Title: PPT1 (Palmitoyl-protein thioesterase 1) in Macaca mulatta

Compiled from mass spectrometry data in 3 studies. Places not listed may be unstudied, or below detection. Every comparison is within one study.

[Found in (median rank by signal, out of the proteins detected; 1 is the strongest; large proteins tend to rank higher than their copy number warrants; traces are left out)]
- pituitary gland	#680 of 7200 (1 study)
- adrenal gland	#940 of 7100 (1 study)
- seminal plasma	#510 of 1600 (1 study)
- primary visual cortex	#510 of 1200 (1 study)
- entorhinal cortex	#530 of 1300 (1 study)
- thyroid gland	#1300 of 5000 (1 study)
- dorsolateral prefrontal cortex	#600 of 1100 (1 study)
- hippocampus	#1500 of 5800 (1 study)
- supramarginal gyrus	#1500 of 6200 (1 study)
- cecum	#1800 of 6500 (1 study)
- superior temporal gyrus	#1800 of 6000 (1 study)
- ovary	#1600 of 4400 (1 study)
- frontal pole	#1900 of 6000 (1 study)
- pancreas	#1800 of 5300 (1 study)
- fallopian tube	#2100 of 6400 (1 study)
- uterus	#1900 of 4800 (1 study)
- spleen	#2300 of 6400 (1 study)
- hypothalamus	#2300 of 6100 (1 study)
- lung	#2400 of 6200 (1 study)
- femoral artery	#1800 of 3500 (1 study)
- ileocecum	#2200 of 5300 (1 study)
- duodenum	#2400 of 5900 (1 study)
- aortic arch	#2200 of 4800 (1 study)
- thymus	#2700 of 6800 (1 study)
- kidney	#2600 of 5900 (1 study)
- skin of back	#2400 of 5300 (1 study)
- carotid artery	#2700 of 4500 (1 study)
- stomach	#3400 of 6600 (1 study)

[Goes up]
- elderly (23-27 years) vs juvenile (3 years) — aortic arch of female rhesus macaques — 1.8x (n=4)